Title: CESA2, Cellulose synthase A catalytic subunit 2 [UDP-forming], Arabidopsis thaliana

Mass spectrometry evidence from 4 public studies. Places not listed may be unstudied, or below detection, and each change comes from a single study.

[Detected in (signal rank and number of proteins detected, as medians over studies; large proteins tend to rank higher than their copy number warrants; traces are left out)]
  root	rank 3500 of 7800 (2 studies, 2500 to 4500)

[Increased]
  Arabidopsis thaliana Col-0 plants; carbon starvation vs control with carbon: 1.6× (n=4)

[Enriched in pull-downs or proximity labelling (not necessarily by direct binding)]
  streptavidin pull-downs from roots of Arabidopsis thaliana seedlings fed biotin; CASP1-TurboID vs cytosolic TurboID: 8.5× (n=3)